Title: Pentatricopeptide repeat-containing protein ELI1 chloroplastic (ZEAMMB73_Zm00001d018639), Zea mays

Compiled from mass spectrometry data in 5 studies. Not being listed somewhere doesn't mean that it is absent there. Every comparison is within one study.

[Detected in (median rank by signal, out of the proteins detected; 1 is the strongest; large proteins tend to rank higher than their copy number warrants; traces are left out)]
  leaf; rank 650 of 1500 (3 studies, 330 to 960)
  root; rank 1200 of 3700 (2 studies, 830 to 1500)

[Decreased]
  PEG osmotic stress vs control in sensitive line, in leaves of popcorn maize seedlings of the osmotic-sensitive inbred line 1877-3: 1.6x (n=3)